**Female fetal rat liver steroids under maternal marginal zinc deficiency with DEHP**

Dams were fed a marginally zinc-deficient diet and exposed to di(2-ethylhexyl) phthalate (DEHP), and were compared with dams on a control diet. Livers of female fetuses were measured with a targeted LC-MS/MS panel of steroid hormones and the DEHP metabolite mono(2-ethylhexyl) phthalate (MEHP). Zinc is needed by many enzymes and transcription factors, and marginal deficiency in pregnancy is suspected to disturb hormonal signalling to the fetus.

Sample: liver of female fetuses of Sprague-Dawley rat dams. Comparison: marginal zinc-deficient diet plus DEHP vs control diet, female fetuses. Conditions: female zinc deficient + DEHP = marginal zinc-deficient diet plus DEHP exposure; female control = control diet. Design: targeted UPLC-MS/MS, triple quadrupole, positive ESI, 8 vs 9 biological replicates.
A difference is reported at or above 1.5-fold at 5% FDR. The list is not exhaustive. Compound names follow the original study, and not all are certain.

Of 15 compounds compared, 1 was higher and none lower in “female zinc deficient + DEHP” than in “female control”.

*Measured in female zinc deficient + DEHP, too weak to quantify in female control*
Metabolite,Replicates detected
Mono(2-ethylhexyl) phthalate,8/8

MEHP, which was not detected in fetuses from control dams, is the only compound that passed the threshold. Because low zinc and DEHP were given together, this comparison cannot attribute effects to either one alone.